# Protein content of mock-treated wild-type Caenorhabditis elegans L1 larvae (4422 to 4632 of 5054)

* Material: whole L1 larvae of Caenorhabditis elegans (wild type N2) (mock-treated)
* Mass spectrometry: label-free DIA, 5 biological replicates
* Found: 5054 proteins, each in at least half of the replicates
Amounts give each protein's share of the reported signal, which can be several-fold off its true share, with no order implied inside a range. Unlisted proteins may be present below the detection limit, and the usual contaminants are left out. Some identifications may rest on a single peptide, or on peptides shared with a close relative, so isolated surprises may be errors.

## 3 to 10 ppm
Symbol	Protein name
abl-1	Tyrosine-protein kinase abl-1
acs-9	Fatty Acid CoA Synthetase family
alfa-1	ALS/FTD Associated gene homolog
angl-1	ANGeL-like deadenylase
anmt-3	Amine N-MethylTransferase
aqp-1	AQuaPorin or aquaglyceroporin related
aqp-11	Aquaporin
atg-9	Autophagy-related protein 9
athp-2	AT Hook plus PHD finger transcription factor
B0001.5	MABP domain-containing protein
B0393.3	F-box domain-containing protein
B0393.9	Insulin/EGF-Receptor L Domain protein
B0454.9	LIn-8 Domain containing
B0507.10	Protein containing ALS2cr12 (ALS2CR12) signature
bed-1	BED-type zinc finger putative transcription factor
C07E3.9	Phospholipase A(2)
C16D9.4	Alpha-1,6-mannosyl-glycoprotein 2-beta-N-acetylglucosaminyltransferase
C18A11.2	Neuropeptide-Like Protein
C18D4.6	Uncharacterized protein
C25H3.17	PET117 cytochrome c oxidase chaperone
C27A12.6	RBR-type E3 ubiquitin transferase
C29F9.6	histone acetyltransferase
C30F2.4	Neuropeptide-Like Protein
C33D9.6	Protein CASP
C35E7.6	CABIT domain-containing protein
C37A2.8	Coiled-coil domain-containing protein 174
C39D10.3	ethanolamine-phosphate cytidylyltransferase
C42D4.2	Carboxylesterase type B domain-containing protein
C44F1.1	Uncharacterized protein
C44H9.5	Uncharacterized protein
C49H3.4	Sm domain-containing protein
C50B6.3	DUF3452 domain-containing protein
capg-2	CAP-G condensin subunit
cat-2	Tyrosine 3-monooxygenase
catp-1	Cation transporting ATPase
cdc-6	Cell Division Cycle related
cdh-10	CaDHerin family
CELE_D1007.5	TMEM (Human TransMEMbrane protein) homolog
CELE_D1086.8	T20D4.11-like domain-containing protein
CELE_D2030.11	Centromere/kinetochore protein zw10 homolog
CELE_DH11.2	F-box domain-containing protein
CELE_F07C6.4	FERM domain-containing protein
CELE_F10G7.9	C3H1-type domain-containing protein
CELE_F14B8.6	Uncharacterized protein
CELE_F14D7.2	AF4/FMR2 family member lilli
CELE_F18A11.2	CRAL-TRIO domain-containing protein
CELE_F18F11.1	Peroxisomal membrane protein 4
CELE_F25E5.5	F-box domain-containing protein
CELE_F26E4.7	FAS1 domain-containing protein
CELE_F26G1.2	DUF4316 domain-containing protein
CELE_F26H9.2	Phosphatase and actin regulator 2
CELE_F31C3.3	FMP27/BLTP2/Hobbit GFWDK motif-containing RBG unit domain-containing protein
CELE_F32H5.3	FMRF-Like Peptide
CELE_F35D2.3	EGF-like domain-containing protein
CELE_F38E9.1	PLCXc domain-containing protein
CELE_F40G9.5	Uncharacterized protein
CELE_F40H3.1	BTB domain-containing protein
CELE_F43H9.4	Glycine N-acyltransferase-like protein
CELE_F44G4.3	Uncharacterized protein
CELE_F46H5.4	C2 DOCK-type domain-containing protein
CELE_F47G4.4	WD_REPEATS_REGION domain-containing protein
CELE_F49E7.2	Phosphatidylinositol-glycan biosynthesis class X protein
CELE_F53C11.4	SH2 domain-containing protein
CELE_F54E7.9	N-terminal methionine N(alpha)-acetyltransferase NatE
CELE_F55C12.5	SMP-LTD domain-containing protein
CELE_F56F11.2	BTB domain-containing protein
CELE_F57G8.5	Cation/H+ exchanger transmembrane domain-containing protein
CELE_H05C05.2	SPK domain-containing protein
CELE_H18N23.2	Protein phosphatase 1 regulatory subunit
CELE_K01A2.4	Transmembrane protein
CELE_K01F9.2	Uncharacterized protein
CELE_K01G5.10	Haloacid dehalogenase-like hydrolase domain-containing protein 3
CELE_K05F1.10	TIL domain-containing protein
CELE_K05F6.10	MATH domain-containing protein
CELE_K07A9.3	CCM (Cerebral Cavernous Malformation) gene homolog
CELE_K07H8.2	SLC41A/MgtE integral membrane domain-containing protein
CELE_K08E4.2	Glycolipid transfer protein domain-containing protein
CELE_K09H9.5	T20D4.11-like domain-containing protein
CELE_K11C4.2	Progestin and adipoQ receptor family member 3-like
CELE_M18.3	Asparagine synthetase domain-containing protein
CELE_R01H10.4	Uncharacterized protein
CELE_R06C1.6	Uncharacterized protein
CELE_R11D1.12	Neuropeptide-Like Protein
CELE_R13D7.2	T20D4.11-like domain-containing protein
CELE_R151.1	Protein kinase domain-containing protein
CELE_T05B9.1	Nuclear receptor domain-containing protein
CELE_T19B10.5	PDZ domain-containing protein
CELE_T20D3.5	Solute carrier family 25 member 51
CELE_T20F10.5	Uncharacterized protein
CELE_T22C1.1	UBR-type domain-containing protein
CELE_T22D1.11	Carboxylesterase type B domain-containing protein
CELE_T23B5.3	C3H1-type domain-containing protein
CELE_T23F2.2	Uncharacterized protein
CELE_T26A5.8	DNA polymerase epsilon subunit 3
CELE_T28B11.1	F-box domain-containing protein
CELE_W03G9.8	Mitotic spindle organiZing protein (MOZART) homolog
CELE_W05F2.4	E3 ubiquitin-protein ligase TRIP12
CELE_Y106G6G.6	Uncharacterized protein
CELE_Y111B2A.3	Helicase sen1
CELE_Y23H5B.1	DUF725 domain-containing protein
CELE_Y32H12A.8	WDR59/RTC1-like RING zinc finger domain-containing protein
CELE_Y39A3CL.7	Uncharacterized protein
CELE_Y42H9AR.4	ELM2 domain-containing protein
CELE_Y43B11AR.3	TruB_N domain-containing protein
CELE_Y45F10D.6	Abnormal cell migration protein 18-like fibronectin type I domain-containing protein
CELE_Y46D2A.2	CUB_2 domain-containing protein
CELE_Y47H9C.1	CUB_2 domain-containing protein
CELE_Y48G10A.2	RING-type E3 ubiquitin transferase
CELE_Y48G8AL.7	Origin recognition complex subunit 6
CELE_Y55F3AM.5	SPIN90/Ldb17 leucine-rich domain-containing protein
CELE_Y59C2A.3	Trichohyalin
CELE_Y62E10A.2	Ribonuclease P protein subunit p20
CELE_Y67H2A.2	Kelch domain-containing protein 10
CELE_Y71F9B.13	NADH dehydrogenase [ubiquinone] 1 beta subcomplex subunit 7
CELE_ZC13.1	RING-type domain-containing protein
CELE_ZC376.1	Carboxylesterase type B domain-containing protein
CELE_ZK1067.3	Uncharacterized protein
CELE_ZK121.2	R3H domain-containing protein
CELE_ZK484.4	Treslin STD domain-containing protein
CELE_ZK896.5	CUB-like domain-containing protein
cey-2	C. Elegans Y-box
chaf-1	CHromatin Assembly Factor
che-2	CHE-2 protein
col-103	COLlagen
col-99	Putative cuticle collagen 99
cpr-8	Cysteine PRotease related
cpt-5	Carnitine Palmitoyl Transferase
csk-1	Tyrosine-protein kinase csk-1
cutl-11	CUTiclin-Like
del-3	DEgenerin Like
dhcr-7	DeHydroCholesterol Reductase
dod-22	Downstream Of DAF-16 (Regulated by DAF-16)
edg-1	Protein edg-1
egrh-3	EGR (Early Growth factor Response factor) Homolog
F26F2.7	Protein TAPT1 homolog
F28C1.3	Protein phosphatase 1 regulatory subunit 37 homolog
fbxa-190	F-box A protein
fbxa-219	F-box A protein
fbxa-59	F-box A protein
fbxa-63	F-box A protein
fbxa-80	F-box A protein
fbxa-95	F-box A protein
fbxc-2	F-box C protein
frm-10	FERM domain (Protein4.1-ezrin-radixin-moesin) family
gln-5	GLutamiNe synthetase (Glutamate-ammonia ligase)
gln-6	GLutamiNe synthetase (Glutamate-ammonia ligase)
gon-14	HAT C-terminal dimerisation domain-containing protein
gst-29	Glutathione S-Transferase
hlh-2	Helix-loop-helix protein hlh-2
hosl-1	Hormone-sensitive lipase
hpo-26	CC domain-containing protein
ift-81	IFT (Chlamydomonas IntraFlagellar Transport) homolog
ins-1	INSulin related
ipla-2	Intracellular phospholipase A2
irk-3	Inward Rectifying K (Potassium) channel family
lact-1	Beta-LACTamase domain containing
lsy-12	Histone acetyltransferase lsy-12
mef-2	MEF2 transcription factor homolog
mel-26	Protein maternal effect lethal 26
metl-5	rRNA N(6)-adenosine-methyltransferase metl-5
mgl-1	Probable metabotropic glutamate receptor mgl-1
mis-12	Human/fission yeast MIS (MInichromosome Stability) homolog
mus-101	BRCT domain-containing protein
mut-14	MUTator
mut-2	MUTator
nhr-32	Nuclear Hormone Receptor family
nhr-61	Nuclear hormone receptor family member nhr-61
nhr-88	Nuclear Hormone Receptor family
nlp-16	Neuropeptide-Like Protein
nlp-21	Neuropeptide-Like Protein
nlp-55	Neuropeptide-Like Protein
oac-46	O-ACyltransferase homolog
pgp-12	P-GlycoProtein related
pgs-1	CDP-diacylglycerol--glycerol-3-phosphate 3-phosphatidyltransferase
pho-8	Intestinal acid PHOsphatase
pifk-1	PhosphoInositide Four Kinase (PI-4 Kinase)
piit-1	Protease Inhibitor I2 (Two)
plc-1	1-phosphatidylinositol 4,5-bisphosphate phosphodiesterase epsilon-1
pnc-2	Pyrazinamidase and NiCotinamidase
pole-1	DNA polymerase
pqn-42	Prion-like-(Q/N-rich)-domain-bearing protein
pqn-74	Prion-like-(Q/N-rich)-domain-bearing protein
prx-1	PeRoXisome assembly factor
psr-1	Bifunctional arginine demethylase and lysyl-hydroxylase psr-1
rab-19	RAB family
rde-2	SH2 domain-containing protein
rga-4	Rho GTPase Activating protein
sago-2	Piwi-like protein
scav-2	SCAVenger receptor (CD36 family) related
sek-3	SAPK/ERK kinase
slc-25a46	SLC (SoLute Carrier) homolog
smgl-2	ATP-dependent RNA helicase DHX34
spv-1	Spermathecal Physiology Variant
supr-1	SUPpressor of Rpm-1
taf-6.1	TAF (TBP-associated transcription factor) family
taf-6.2	TAF (TBP-associated transcription factor) family
tag-68	Dwarfin sma
tam-1	Tandem Array expression Modifier
tbc-20	TBC (Tre-2/Bub2/Cdc16) domain family
thk-1	Thymidine kinase
tofu-5	Twenty One u-rna (21U-RNA) biogenesis Fouled Up
tsp-7	Tetraspanin
tsp-9	Tetraspanin
twk-2	TWiK family of potassium channels
unc-13	Phorbol ester/diacylglycerol-binding protein unc-13
unc-7	Innexin unc-7
unc-9	Innexin unc-9
vamp-7	VAMP (Vesicle Associated Membrane Protein) homolog
vpat-1	Vesicular PolyAmine Transporter
vps-50	Related to yeast Vacuolar Protein Sorting factor
zipt-2.4	Zrt (ZRT), Irt-(IRT-) like Protein Transporter